Title: Serum lipid withdrawal in mouse pancreatic cancer cells in tumour interstitial fluid medium with added arginine (1 to 113 of 227)

Mouse KrasG12D; Trp53-null pancreatic ductal adenocarcinoma cells were grown in TIFM, a tumour-interstitial-fluid-like medium, with arginine restored to 1.149 mM, and given chemically delipidated or normal serum for 24 hours. Restoring arginine is expected to relieve suppression of SREBP1 and so support de novo synthesis of saturated and monounsaturated fatty acids when serum lipids are removed.

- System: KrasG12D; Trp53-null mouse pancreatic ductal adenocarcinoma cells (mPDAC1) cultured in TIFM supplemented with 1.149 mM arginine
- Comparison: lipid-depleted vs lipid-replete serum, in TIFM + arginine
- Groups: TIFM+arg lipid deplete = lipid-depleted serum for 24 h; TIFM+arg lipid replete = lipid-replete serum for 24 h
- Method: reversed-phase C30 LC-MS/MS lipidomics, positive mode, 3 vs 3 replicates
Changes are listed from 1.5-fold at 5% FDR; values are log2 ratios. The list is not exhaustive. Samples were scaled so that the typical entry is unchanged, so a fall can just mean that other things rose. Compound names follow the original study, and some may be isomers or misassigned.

Of 697 compounds compared, 36 were higher and 191 lower in “TIFM+arg lipid deplete” than in “TIFM+arg lipid replete”.

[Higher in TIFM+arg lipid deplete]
Compound	Log2 ratio
PC 33:5	+3.4
PC 28:1	+3.1
PC 29:2	+2.7
PE 32:2	+2.7
LPE 20:5	+2.4
PC 44:1	+2.4
PC 31:1	+2.3
PC 16:1_16:1	+2.3
LPE 20:3	+2.2
DG 18:0_20:3	+2.2
PE 18:3_18:2	+2.2
PS 36:1	+2.1
PC 29:0	+2.1
DG 20:1_20:4	+2.1
LPE 18:1	+2.1
PC 32:3	+2.0
PC O-33:1	+2.0
PC 44:2	+1.9
PC O-31:0	+1.9
LPE 22:5	+1.9
LPE 20:4	+1.9
PI 18:0_20:4	+1.8
PC 30:1	+1.8
LPE 22:4	+1.8
PG 16:0_18:1	+1.8
LPC 20:1	+1.7
PE 38:8	+1.7
PC 40:0	+1.7
PE 38:7	+1.6
PC 33:1	+1.6
TG 16:0_16:0_24:0	+1.6
PE 20:4_16:1	+1.6
Hex2Cer 18:1;O2/24:0	+1.6
PC 14:0_14:0	+1.5
MG P-15:2	+1.5
DG 17:0	+1.5

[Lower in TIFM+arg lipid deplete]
Molecule	Log2 ratio
TG 18:2_22:6_22:6	-6.2
TG 16:1_22:5_24:6	-4.3
TG 22:6_37:3	-4.1
TG 22:6_34:4	-3.9
TG 16:1_22:4_22:5	-3.8
TG 20:3_22:4_22:5	-3.7
TG 52:7	-3.5
TG 20:6_22:0_22:4	-3.4
TG 18:1_18:4_20:4	-3.4
TG 18:1_20:3_22:5	-3.4
TG 18:1_18:3_22:5	-3.3
TG 22:6_42:4	-3.2
TG 18:2_20:3_20:4	-3.2
TG 16:2_22:3_22:5	-3.2
TG 20:4_38:4	-3.2
TG O-16:0_22:5_22:6	-3.1
TG 18:1_18:2_22:5	-3.1
TG 18:0_20:4_20:5	-3.1
TG 18:1_22:4_22:5	-3.0
TG 14:1_18:1_22:6	-3.0
TG 18:0_22:4_22:5	-2.9
TG 18:1_22:3_22:4	-2.9
TG 18:1_18:3_20:4	-2.9
TG 15:0_18:1_20:4	-2.8
TG 14:1_44:7	-2.7
TG 14:1_20:4_21:1	-2.7
TG 18:1_22:6_24:0	-2.7
TG 18:0_22:4_22:6	-2.7
PC O-42:6	-2.7
TG 18:1_20:1_22:5	-2.6
TG 19:0_39:6	-2.6
TG 22:6_40:1	-2.5
TG 14:1_20:4_22:1	-2.5
TG 12:1_22:5_23:0	-2.5
TG 18:0_18:1_20:4	-2.4
TG 12:0_18:1_26:4	-2.4
TG 17:1_18:1_22:3	-2.4
TG 16:0_18:2_20:4	-2.4
TG 16:2_22:5_26:4	-2.1
TG 14:1_20:0_20:3	-2.1
TG 22:5_40:2	-2.1
TG 18:1_22:5_24:0	-2.0
TG 18:1_18:3_22:1	-2.0
PC O-37:7	-2.0
TG 18:1_20:0_22:6	-2.0
TG 13:1_16:0_24:2	-2.0
CE 26:5	-2.0
TG 16:0_17:0_20:4	-1.9
TG 16:0_18:0_22:6	-1.9
TG 17:0_18:1_20:3	-1.9
TG 19:1_35:4	-1.9
TG 14:0_16:0_22:5	-1.9
TG 14:0_16:1_22:6	-1.9
TG 18:1_18:3_20:1	-1.9
TG 18:1_22:5_24:1	-1.9
TG 22:6_40:0	-1.8
TG O-16:0_22:5_22:5	-1.8
TG 16:1_16:1_18:3	-1.8
TG 18:0_18:0_22:5	-1.8
TG 16:0_18:0_20:4	-1.8
TG 18:1_20:1_22:4	-1.8
CE 24:6	-1.8
TG 18:1_20:0_22:4	-1.7
TG 7:0_20:3_29:1	-1.7
PC 44:12	-1.7
TG 18:1_19:0_20:4	-1.7
TG 16:0_22:6_24:1	-1.7
TG 17:1_18:1_18:1	-1.7
TG 18:2_20:2_20:3	-1.7
TG 22:4_37:1	-1.6
TG 13:1_18:1_23:2	-1.6
PC O-42:5	-1.6
TG 14:0_18:1_24:3	-1.5
TG 16:1_18:0_18:3	-1.5
TG 16:0_18:0_19:1	-1.5
TG 16:1_17:1_18:1	-1.5
TG 22:4_42:1	-1.5

The decreases are almost entirely triacylglycerols bearing polyunsaturated chains such as 22:4, 22:5 and 22:6, reflecting depletion of lipid stores once serum lipids are withdrawn. Increases include several lysophosphatidylethanolamines and short-chain phosphatidylcholines such as PC 28:1, PC 29:2 and PC 16:1_16:1.